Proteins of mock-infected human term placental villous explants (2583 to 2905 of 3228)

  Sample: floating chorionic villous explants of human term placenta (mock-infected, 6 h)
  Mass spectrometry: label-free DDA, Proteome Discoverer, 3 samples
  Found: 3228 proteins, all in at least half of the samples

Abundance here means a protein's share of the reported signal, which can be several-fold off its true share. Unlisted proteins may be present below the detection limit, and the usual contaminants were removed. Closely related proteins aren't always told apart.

ITIH3 [Q06033]: 4.8 ppm; PARVB [Q9HBI1]: 4.8 ppm; CGNL1 [Q0VF96]: 4.8 ppm; RUFY1 [Q96T51]: 4.8 ppm; GPX4 [P36969]: 4.8 ppm, seen in 2 of 3; PLAA [Q9Y263]: 4.8 ppm; APOC1 [P02654]: 4.8 ppm; ADSS2 [P30520]: 4.8 ppm; RBPMS [Q93062]: 4.8 ppm; MRPL38 [Q96DV4]: 4.8 ppm; SLIRP [Q9GZT3]: 4.7 ppm; NAA10 [P41227]: 4.7 ppm; SULT1A1 [P50225]: 4.7 ppm; GDF15 [Q99988]: 4.7 ppm; ARSA [P15289]: 4.7 ppm; SIGMAR1 [Q99720]: 4.7 ppm; COX7A2L [O14548]: 4.7 ppm; GMPPA [Q96IJ6]: 4.7 ppm; ARHGEF1 [Q92888]: 4.7 ppm; F13B [P05160]: 4.7 ppm; TSN [Q15631]: 4.7 ppm; CHMP5 [Q9NZZ3]: 4.6 ppm.
FOLR1 [P15328]: 4.6 ppm; TIMM50 [Q3ZCQ8]: 4.6 ppm; BLTP2 [Q14667]: 4.6 ppm; BRK1 [Q8WUW1]: 4.6 ppm; MTOR [P42345]: 4.6 ppm; CPSF3 [Q9UKF6]: 4.6 ppm; CPSF1 [Q10570]: 4.6 ppm; ABCF2 [Q9UG63]: 4.5 ppm; ABAT [P80404]: 4.5 ppm; ITPRIP [Q8IWB1]: 4.5 ppm; PTPN11 [Q06124]: 4.5 ppm; SEC23IP [Q9Y6Y8]: 4.5 ppm; IRF2BPL [Q9H1B7]: 4.5 ppm; WDR11 [Q9BZH6]: 4.5 ppm; LSR [Q86X29]: 4.5 ppm; PRKCD [Q05655]: 4.5 ppm; CDYL [Q9Y232]: 4.5 ppm; CRELD1 [Q96HD1]: 4.5 ppm; POLDIP3 [Q9BY77]: 4.4 ppm; SRP54 [P61011]: 4.4 ppm; THSD4 [Q6ZMP0]: 4.4 ppm; TRIP10 [Q15642]: 4.4 ppm.
TP53I11 [O14683]: 4.4 ppm; DIP2B [Q9P265]: 4.4 ppm; ARFGAP3 [Q9NP61]: 4.4 ppm; UBLCP1 [Q8WVY7]: 4.4 ppm; VPS16 [Q9H269]: 4.4 ppm; DAGLB [Q8NCG7]: 4.4 ppm; DHRS1 [Q96LJ7]: 4.4 ppm; JAGN1 [Q8N5M9]: 4.4 ppm; SLC1A3 [P43003]: 4.3 ppm; SLC1A5 [Q15758]: 4.3 ppm; MTAP [Q13126]: 4.3 ppm; JPT2 [Q9H910]: 4.3 ppm; DDX18 [Q9NVP1]: 4.3 ppm; FABP5P3 [A8MUU1]: 4.3 ppm; MYO18A [Q92614]: 4.3 ppm; COQ9 [O75208]: 4.3 ppm; VPS33B [Q9H267]: 4.3 ppm; ARHGAP4 [P98171]: 4.3 ppm; PDCD10 [Q9BUL8]: 4.3 ppm; LAMP2 [P13473]: 4.3 ppm; CACNA2D1 [P54289]: 4.2 ppm; PLPP3 [O14495]: 4.2 ppm.
BAZ1B [Q9UIG0]: 4.2 ppm; PPP1CC [P36873]: 4.2 ppm; EPB41L5 [Q9HCM4]: 4.2 ppm; GSTZ1 [O43708]: 4.2 ppm; ITSN1 [Q15811]: 4.2 ppm; ZW10 [O43264]: 4.2 ppm; UFD1 [Q92890]: 4.2 ppm; RELA [Q04206]: 4.1 ppm; HSPB6 [O14558]: 4.1 ppm; GMPR2 [Q9P2T1]: 4.1 ppm; ORMDL1 [Q9P0S3]: 4.1 ppm; LAMTOR2 [Q9Y2Q5]: 4.1 ppm; WASHC4 [Q2M389]: 4.1 ppm; CZIB [Q9NWV4]: 4.1 ppm; TFAP2B [Q92481]: 4.1 ppm; NOVA2 [Q9UNW9]: 4.1 ppm; TIPRL [O75663]: 4.1 ppm; HEXIM1 [O94992]: 4 ppm; PPME1 [Q9Y570]: 4 ppm; RSRC2 [Q7L4I2]: 4 ppm; NUP50 [Q9UKX7]: 4 ppm; ASMTL [O95671]: 4 ppm.
MAN2A1 [Q16706]: 4 ppm; L2HGDH [Q9H9P8]: 4 ppm; TTLL12 [Q14166]: 4 ppm; AASDHPPT [Q9NRN7]: 4 ppm; MANF [P55145]: 4 ppm; HTRA1 [Q92743]: 4 ppm; PTCD3 [Q96EY7]: 4 ppm; WDR13 [Q9H1Z4]: 4 ppm; THOC6 [Q86W42]: 3.9 ppm; REEP4 [Q9H6H4]: 3.9 ppm; METAP2 [P50579]: 3.9 ppm; STX6 [O43752]: 3.9 ppm; GTPBP4 [Q9BZE4]: 3.9 ppm; MRPS22 [P82650]: 3.9 ppm; PNPT1 [Q8TCS8]: 3.9 ppm; PRMT5 [O14744]: 3.9 ppm; RAB4A [P20338]: 3.9 ppm; MVB12B [Q9H7P6]: 3.8 ppm; TPD52 [P55327]: 3.8 ppm; PTPA [Q15257]: 3.8 ppm; UBE2Z [Q9H832]: 3.8 ppm; FHL3 [Q13643]: 3.8 ppm.
C4A [P0C0L4]: 3.8 ppm, seen in 2 of 3; INSR [P06213]: 3.8 ppm; CYRIA [Q9H0Q0]: 3.8 ppm; CDC42EP1 [Q00587]: 3.8 ppm, seen in 2 of 3; DDRGK1 [Q96HY6]: 3.7 ppm, seen in 2 of 3; ARL6IP6 [Q8N6S5]: 3.7 ppm; CDS2 [O95674]: 3.7 ppm; PDAP1 [Q13442]: 3.7 ppm; SRM [P19623]: 3.7 ppm; NOSTRIN [Q8IVI9]: 3.7 ppm; PTPRA [P18433]: 3.7 ppm; RPA2 [P15927]: 3.7 ppm; MRPL50 [Q8N5N7]: 3.7 ppm; CNOT9 [Q92600]: 3.7 ppm; GALK1 [P51570]: 3.7 ppm; MICAL1 [Q8TDZ2]: 3.6 ppm; PAK4 [O96013]: 3.6 ppm; PTBP3 [O95758]: 3.6 ppm; DICER1 [Q9UPY3]: 3.6 ppm; PPIE [Q9UNP9]: 3.6 ppm; BRIX1 [Q8TDN6]: 3.6 ppm; MAPRE2 [Q15555]: 3.6 ppm.
BTN2A1 [Q7KYR7]: 3.6 ppm; MRPL45 [Q9BRJ2]: 3.6 ppm; ADI1 [Q9BV57]: 3.6 ppm; SORT1 [Q99523]: 3.6 ppm; ENAH [Q8N8S7]: 3.6 ppm; HCCS [P53701]: 3.6 ppm; GRIPAP1 [Q4V328]: 3.6 ppm; ISCA2 [Q86U28]: 3.6 ppm; SNW1 [Q13573]: 3.6 ppm; UBE2O [Q9C0C9]: 3.6 ppm; TBXAS1 [P24557]: 3.6 ppm; ALDH1B1 [P30837]: 3.6 ppm; GOLGA3 [Q08378]: 3.6 ppm; LGALS8 [O00214]: 3.5 ppm; NOL9 [Q5SY16]: 3.5 ppm; BCR [P11274]: 3.5 ppm; LSM14A [Q8ND56]: 3.5 ppm; APOB [P04114]: 3.5 ppm; F5 [P12259]: 3.5 ppm; CCDC93 [Q567U6]: 3.5 ppm; MEPCE [Q7L2J0]: 3.5 ppm; SLAIN2 [Q9P270]: 3.5 ppm.
VPS18 [Q9P253]: 3.5 ppm; USP47 [Q96K76]: 3.5 ppm; FBXO7 [Q9Y3I1]: 3.5 ppm; IGF2 [P01344]: 3.5 ppm; NDRG3 [Q9UGV2]: 3.4 ppm; ARFGAP2 [Q8N6H7]: 3.4 ppm; GBP1 [P32455]: 3.4 ppm; SPAG9 [O60271]: 3.4 ppm; DGKA [P23743]: 3.4 ppm; WNK1 [Q9H4A3]: 3.4 ppm; RRAGC [Q9HB90]: 3.4 ppm; MRGPRF [Q96AM1]: 3.4 ppm; AHCYL1 [O43865]: 3.4 ppm, seen in 2 of 3; FMNL3 [Q8IVF7]: 3.4 ppm; SP3 [Q02447]: 3.4 ppm; BABAM2 [Q9NXR7]: 3.4 ppm; FAM162A [Q96A26]: 3.4 ppm; PSMB9 [P28065]: 3.4 ppm; PDP1 [Q9P0J1]: 3.4 ppm; POLR2C [P19387]: 3.3 ppm, seen in 2 of 3; GIGYF2 [Q6Y7W6]: 3.3 ppm; EXOC6 [Q8TAG9]: 3.3 ppm.
NIT2 [Q9NQR4]: 3.3 ppm; NVL [O15381]: 3.3 ppm; CTCF [P49711]: 3.3 ppm; CUTA [O60888]: 3.3 ppm; APP [P05067]: 3.2 ppm; HTT [P42858]: 3.2 ppm; SGPL1 [O95470]: 3.2 ppm; JAM2 [P57087]: 3.2 ppm; GNL1 [P36915]: 3.2 ppm; EFCAB5 [A4FU69]: 3.2 ppm; DDAH1 [O94760]: 3.2 ppm; S100A13 [Q99584]: 3.2 ppm; EMC6 [Q9BV81]: 3.2 ppm; MTDH [Q86UE4]: 3.2 ppm; KPNA2 [P52292]: 3.2 ppm; EXOSC6 [Q5RKV6]: 3.2 ppm; NHP2 [Q9NX24]: 3.2 ppm; RBM42 [Q9BTD8]: 3.2 ppm; CTSG [P08311]: 3.2 ppm; SPART [Q8N0X7]: 3.1 ppm; FNTA [P49354]: 3.1 ppm; GATAD2B [Q8WXI9]: 3.1 ppm.
RAB5B [P61020]: 3.1 ppm; DPY19L1 [Q2PZI1]: 3.1 ppm; HP [P00738]: 3.1 ppm; MRPS34 [P82930]: 3.1 ppm; SH3BP1 [Q9Y3L3]: 3.1 ppm; DNAJC10 [Q8IXB1]: 3.1 ppm; VAMP7 [P51809]: 3.1 ppm; SNX12 [Q9UMY4]: 3.1 ppm; TNPO2 [O14787]: 3.1 ppm; PARS2 [Q7L3T8]: 3.1 ppm; PBRM1 [Q86U86]: 3.1 ppm, seen in 2 of 3; SERINC1 [Q9NRX5]: 3.1 ppm; PPP1R8 [Q12972]: 3.1 ppm; COMTD1 [Q86VU5]: 3 ppm; ENY2 [Q9NPA8]: 3 ppm; CYBA [P13498]: 3 ppm; NAPRT [Q6XQN6]: 3 ppm; ERVH48-1 [M5A8F1]: 3 ppm; PAF1 [Q8N7H5]: 3 ppm, seen in 2 of 3; UAP1L1 [Q3KQV9]: 3 ppm; ISG15 [P05161]: 3 ppm; NUP188 [Q5SRE5]: 3 ppm.
WRNIP1 [Q96S55]: 3 ppm; VPS26C [O14972]: 3 ppm; P4HA2 [O15460]: 3 ppm; MFAP4 [P55083]: 3 ppm; MTMR1 [Q13613]: 3 ppm; SUSD2 [Q9UGT4]: 2.9 ppm; MIA2 [Q96PC5]: 2.9 ppm; DCTN5 [Q9BTE1]: 2.9 ppm; MMAB [Q96EY8]: 2.9 ppm; AGK [Q53H12]: 2.9 ppm; OSBPL10 [Q9BXB5]: 2.9 ppm; SUGT1 [Q9Y2Z0]: 2.9 ppm; THYN1 [Q9P016]: 2.9 ppm; RBMS2 [Q15434]: 2.9 ppm; MCM2 [P49736]: 2.9 ppm; MICU1 [Q9BPX6]: 2.9 ppm; MICALL1 [Q8N3F8]: 2.9 ppm; SEPTIN4 [O43236]: 2.9 ppm; DNAJC9 [Q8WXX5]: 2.9 ppm; ATXN10 [Q9UBB4]: 2.9 ppm; ZC3HC1 [Q86WB0]: 2.9 ppm; MAP2K3 [P46734]: 2.9 ppm.
BPNT2 [Q9NX62]: 2.9 ppm; NAXE [Q8NCW5]: 2.8 ppm; CBX1 [P83916]: 2.8 ppm; RGN [Q15493]: 2.8 ppm; WLS [Q5T9L3]: 2.8 ppm; NOP2 [P46087]: 2.8 ppm; PI4K2A [Q9BTU6]: 2.8 ppm; NEDD4 [P46934]: 2.8 ppm; ZC3HAV1 [Q7Z2W4]: 2.8 ppm; PTPRM [P28827]: 2.8 ppm; EEFSEC [P57772]: 2.8 ppm; SRGAP2 [O75044]: 2.8 ppm, seen in 2 of 3; NCSTN [Q92542]: 2.8 ppm; TAP1 [Q03518]: 2.8 ppm; SLC29A1 [Q99808]: 2.8 ppm, seen in 2 of 3; NCOA5 [Q9HCD5]: 2.7 ppm; NRK [Q7Z2Y5]: 2.7 ppm; VAMP5 [O95183]: 2.7 ppm; CNPY3 [Q9BT09]: 2.7 ppm; CHMP2B [Q9UQN3]: 2.7 ppm; KPNA1 [P52294]: 2.7 ppm, seen in 2 of 3; RALGAPB [Q86X10]: 2.7 ppm.
GRSF1 [Q12849]: 2.7 ppm; ARHGAP42 [A6NI28]: 2.7 ppm; UBA5 [Q9GZZ9]: 2.7 ppm; MAPK14 [Q16539]: 2.7 ppm; MRPL17 [Q9NRX2]: 2.7 ppm; GIMAP8 [Q8ND71]: 2.7 ppm; TOR1A [O14656]: 2.7 ppm; COPS7B [Q9H9Q2]: 2.7 ppm; BCL7A [Q4VC05]: 2.7 ppm; CCDC22 [O60826]: 2.6 ppm; YTHDC1 [Q96MU7]: 2.6 ppm; BCKDK [O14874]: 2.6 ppm; MTREX [P42285]: 2.6 ppm; SMARCD3 [Q6STE5]: 2.6 ppm; TOMM34 [Q15785]: 2.6 ppm; SCYL1 [Q96KG9]: 2.6 ppm; APPL2 [Q8NEU8]: 2.6 ppm; IDE [P14735]: 2.5 ppm; LIMCH1 [Q9UPQ0]: 2.5 ppm; MAD1L1 [Q9Y6D9]: 2.5 ppm; EPB41L1 [Q9H4G0]: 2.5 ppm; RAB3A [P20336]: 2.5 ppm.
ZNRD2 [O60232]: 2.5 ppm; PHLDB1 [Q86UU1]: 2.5 ppm; SMN1 [Q16637]: 2.5 ppm; PIGU [Q9H490]: 2.5 ppm; NDUFAF4 [Q9P032]: 2.5 ppm; GSK3B [P49841]: 2.5 ppm; THOC1 [Q96FV9]: 2.5 ppm, seen in 2 of 3; ACSL1 [P33121]: 2.5 ppm; PPP4R3A [Q6IN85]: 2.5 ppm; NAA15 [Q9BXJ9]: 2.5 ppm; C11orf54 [Q9H0W9]: 2.5 ppm, seen in 2 of 3; EXOC6B [Q9Y2D4]: 2.5 ppm; GALNT2 [Q10471]: 2.5 ppm; MRPL15 [Q9P015]: 2.4 ppm; TSFM [P43897]: 2.4 ppm; IGF2BP2 [Q9Y6M1]: 2.4 ppm; SENP3 [Q9H4L4]: 2.4 ppm; EVA1B [Q9NVM1]: 2.4 ppm; DOCK9 [Q9BZ29]: 2.4 ppm; PPOX [P50336]: 2.4 ppm; ZDHHC20 [Q5W0Z9]: 2.4 ppm; XAB2 [Q9HCS7]: 2.4 ppm.
AGT [P01019]: 2.4 ppm; ECPAS [Q5VYK3]: 2.4 ppm; PYM1 [Q9BRP8]: 2.4 ppm; SRSF5 [Q13243]: 2.4 ppm; VTI1B [Q9UEU0]: 2.4 ppm; DRAP1 [Q14919]: 2.4 ppm; GDE1 [Q9NZC3]: 2.4 ppm; POLR1C [O15160]: 2.4 ppm; ASAP1 [Q9ULH1]: 2.4 ppm; MRPS17 [Q9Y2R5]: 2.4 ppm; KPNA3 [O00505]: 2.4 ppm; GSTT2B [P0CG30]: 2.3 ppm; PDGFRB [P09619]: 2.3 ppm, seen in 2 of 3; TCHH [Q07283]: 2.3 ppm, seen in 2 of 3; OXCT1 [P55809]: 2.3 ppm.